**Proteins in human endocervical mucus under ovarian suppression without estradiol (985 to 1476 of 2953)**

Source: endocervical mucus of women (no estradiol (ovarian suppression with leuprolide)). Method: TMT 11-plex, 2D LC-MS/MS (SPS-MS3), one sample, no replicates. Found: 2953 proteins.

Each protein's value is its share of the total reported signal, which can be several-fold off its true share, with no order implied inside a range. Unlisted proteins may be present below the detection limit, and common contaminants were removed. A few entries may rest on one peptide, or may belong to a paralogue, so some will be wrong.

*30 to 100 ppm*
* ADAM10
* AIFM1
* AK3
* AP2A1
* AP2M1
* AP3B1
* APRT
* CA1
* CAPZA2
* CD2AP
* CKB
* CUL2
* CUL3
* CYCS
* DHX15
* DLAT
* DLST
* EML2
* FAH
* FKBP3
* FMNL1
* FOLR1
* GGCT
* GNA11
* GSPT1
* HMGB3
* HMGN2
* HP1BP3
* HSD17B12
* HSPE1
* IARS1
* IPO5
* KCNAB2
* KYNU
* LRPPRC
* MAP2K1
* MARS1
* MYDGF
* MYO1B
* MYO1F
* NBL1
* OSBPL9
* OXSR1
* PAM
* PDXK
* PITHD1
* PPP1R7
* PRCP
* PRKAR2A
* PSMB3
* PSMD12
* PSMD5
* PSMD8
* RAB11A
* RAB5B
* RAC1
* RAC2
* REXO2
* RPL13
* RPL24
* RPL27A
* RPL34
* RPL9
* SBDS
* SERPINA5
* SHMT2
* SMS
* SNX6
* ST6GALNAC1
* STMN1
* STX3
* TM9SF4
* TRIM25
* TTLL12
* TUBB4B
* TXNL1
* UBE2M
* USP15
* VPS25
* VWA5A
* XPNPEP1
* ZG16B
* ZYX

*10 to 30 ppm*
* A0A0B4J2D5
* ABCD3
* ABCE1
* ACAD9
* ACADM
* ACAP2
* ACAT1
* ACOT2
* ACOX1
* ACSL3
* ADH7
* ADIRF
* AFDN
* AGPS
* AIMP2
* AKR1B1
* ALAD
* ALDH1A3
* ALDH3A2
* ALOX5
* AP1M1
* AP2B1
* AP2S1
* AP3D1
* AP3M1
* API5
* APLP2
* APOL1
* APOM
* APP
* APPL1
* ARL1
* ARL8B
* ARPC1A
* ARPC5L
* ASL
* ATG3
* ATP1B1
* ATP5IF1
* ATP5PB
* ATP6V1B2
* ATP6V1F
* ATP6V1H
* BOLA2
* BRK1
* BROX
* BTF3
* C1QA
* C1QBP
* C1R
* CAD
* CANT1
* CAPN5
* CAPRIN1
* CASP3
* CD14
* CD70
* CD9
* CDH1
* CDH6
* CEACAM1
* CERT1
* CFL2
* CFP
* CHMP4B
* CISD2
* CLINT1
* CLSTN1
* CMBL
* COASY
* COL6A3
* COMT
* COPE
* COPS2
* COPZ1
* COX4I1
* COX6C
* CPN2
* CPNE1
* CPPED1
* CPSF6
* CRIP1
* CRYGS
* CSK
* CSNK1A1
* CSNK2A1
* CSNK2B
* CTNNB1
* CTSS
* CUL5
* CUX1
* CXCL8
* CYBC1
* CZIB
* DDAH1
* DDT
* DERA
* DGKA
* DIABLO
* DMBT1
* DNAJA1
* DNAJA2
* DNAJB1
* DNAJC13
* DPP9
* DSC2
* DYNC1LI1
* ECM1
* EIF3E
* EIF3F
* EIF3H
* EIF3K
* EIF4A3
* EIF4G1
* EPPK1
* ERAP1
* ERLIN1
* ERLIN2
* EXOC4
* EXOC5
* FAM107B
* FARSB
* FBL
* FBP1
* FCAR
* FETUB
* FKBP2
* FKBP9
* FLOT1
* FSCN1
* FUCA1
* FUS
* GAA
* GALM
* GALNT2
* GART
* GBA1
* GBE1
* GBP2
* GGT1
* GIPC1
* GLB1
* GLRX3
* GNA13
* GNB1
* GNE
* GOLGA7
* GPC4
* GPX1
* GPX4
* GRHPR
* GSDMA
* GSTA3
* GSTK1
* HARS1
* HBD
* HCK
* HGS
* HK2
* HMGN1
* HTATIP2
* HUWE1
* IARS2
* ICAM3
* IFIT3
* IGF2BP2
* IGF2R
* IGHV1OR15-1
* IGHV2-70D
* IGHV3-53
* IGHV3-64D
* IGHV3-72
* IGKV1-27
* IGKV1-8
* IGLV9-49
* IMMT
* IQGAP2
* ISG20
* ITGA6
* ITGAV
* ITPR3
* JPH3
* LAMB1
* LAMP2
* LARS1
* LBR
* LETM1
* LGALS9
* LGMN
* LIPG
* LMAN1
* LMO7
* LONP1
* LSM6
* LSM7
* LYPD3
* LYPLA1
* LYPLA2
* M6PR
* MAOB
* MAP1S
* MAPK3
* MAT2A
* MATN4
* MATR3
* MCEMP1
* MESD
* MGST1
* MLEC
* MMP1
* MMP13
* MOGS
* MPST
* MSLN
* MTCH2
* MTHFD1L
* MX1
* MYO5B
* NAA15
* NAGA
* NANS
* NARS1
* NAXD
* NAXE
* NDUFA4
* NDUFS2
* NDUFV1
* NECTIN1
* NIPSNAP3A
* NME1
* NOMO3
* NUCB2
* NUDT21
* NUTF2
* OGDH
* OPA1
* OPLAH
* PADI2
* PARP4
* PARVA
* PCBP2
* PCNA
* PCOLCE
* PDAP1
* PDCD10
* PDHA1
* PDIA5
* PDXDC1
* PEPD
* PFDN2
* PFDN6
* PGK2
* PGM3
* PICALM
* PIK3C2A
* PITPNA
* PLA2G4D
* PLAA
* PLAU
* PLBD2
* PLP2
* PLS1
* PLTP
* PMM2
* PPA2
* PPCS
* PPID
* PPP1CA
* PPP1CB
* PPP2R2A
* PPP3CA
* PPP5C
* PRPF8
* PRSS8
* PSMB6
* PSMB7
* PSMD6
* PTGR1
* PTMA
* PTMS
* PTPA
* PTPN1
* PUF60
* QDPR
* RAB11FIP1
* RAB13
* RAB24
* RAB25
* RAB27A
* RAB31
* RAB32
* RAB35
* RAB6A
* RABGGTA
* RAP1B
* RAP1GDS1
* RARRES1
* RBP1
* RCC2
* REN
* RHEB
* RNF213
* RPA1
* RPIA
* RPL14
* RPL15
* RPL17
* RPL18
* RPL19
* RPL21
* RPL23
* RPL27
* RPL28
* RPL32
* RPL8
* RPLP1
* RPS10
* RPS25
* RPS26
* RPS27
* RPS5
* RPS6KA1
* SCARB2
* SCEL
* SCFD1
* SDF4
* SDHB
* SEC13
* SEC22B
* SEC23B
* SEC23IP
* SEC24C
* SEC61A1
* SEPTIN7
* SERBP1
* SERPINA12
* SERPINH1
* SGTA
* SH3GLB1
* SH3GLB2
* SLC16A3
* SLC25A11
* SLC25A5
* SLC25A6
* SLC34A2
* SLC3A2
* SLC6A14
* SNAP23
* SNF8
* SNRPG
* SNX2
* SNX3
* SNX9
* SPCS3
* SPINK7
* SPINT1
* SRP72
* SRPRB
* SRRM1
* SSH3
* SSR1
* STAT6
* STK10
* STRN
* STT3A
* STX7
* SUB1
* SUCLG1
* SUCLG2
* SULT1A1
* SURF4
* SWAP70
* TACSTD2
* TARDBP
* TCN2
* THOP1
* TJP1
* TKFC
* TM9SF3
* TMED3
* TMED4
* TMED7
* TMEM43
* TMPRSS11B
* TMX3
* TNPO1
* TOM1
* TOMM70
* TPD52L2
* TSPAN14
* TWF1
* TXNDC5
* TXNRD1
* U2AF2
* UBE2D3
* UBE2I
* UBE2V2
* UBR4
* UFL1
* UMPS
* UPK3BL1
* UQCRB
* USP9X
* VPS16
* VPS28
* VPS4B
* VTA1
* WASF2
* XPOT